Male versus female blood plasma proteins in pink salmon (Oncorhynchus gorbuscha) caught in the White Sea

Adult pink salmon caught at sea in the White Sea on their pre-spawning migration were sexed, and plasma from males was compared with plasma from females by label-free mass spectrometry. In maturing female fish, estrogen drives the liver to secrete yolk precursors (vitellogenins) and egg-envelope precursors (choriogenins, also called zona pellucida proteins) into the blood, to be taken up by the growing oocytes.

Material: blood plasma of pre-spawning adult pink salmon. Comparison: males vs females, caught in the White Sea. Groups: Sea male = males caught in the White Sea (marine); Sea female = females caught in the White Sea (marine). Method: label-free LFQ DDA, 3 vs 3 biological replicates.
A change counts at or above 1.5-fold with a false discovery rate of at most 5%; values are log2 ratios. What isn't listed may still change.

Of 500 proteins compared, 1 was higher and 9 lower in “Sea male” than in “Sea female”.

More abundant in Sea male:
gene	description	log2_ratio	consistent_replicates
ttr	Transthyretin	+2.4	3/3

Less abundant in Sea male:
gene_or_accession	protein_name	log2_ratio	consistent_replicates
U3LZU0	Vitellogenin C	-9.4	3/3
LOC109879517	Nothepsin	-6.9	3/3
A0A8C8LMI8	Glutathione peroxidase 3	-3.4	3/3
LOC100135850	Sex hormone-binding globulin	-1.4	3/3

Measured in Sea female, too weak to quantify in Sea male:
id	name	replicates_detected
LOC109889424	Zona pellucida sperm-binding protein 4	3/3
B0YPD1	Choriogenin H beta	3/3
LOC109898191	Vitellogenin	3/3
A0A8C7Q1F5	Coagulation factor XIII, A1 polypeptide a, tandem duplicate 1	3/3
A0A8C7HJ27	Zona pellucida sperm-binding protein 4	3/3

Proteins higher in females are mainly estrogen-induced liver products: vitellogenins, choriogenin H beta, zona pellucida sperm-binding protein 4 forms and nothepsin, an aspartic protease made in the female liver. Transthyretin, the thyroid-hormone carrier, is the one protein higher in males. These comparisons rest on very few fish per sex.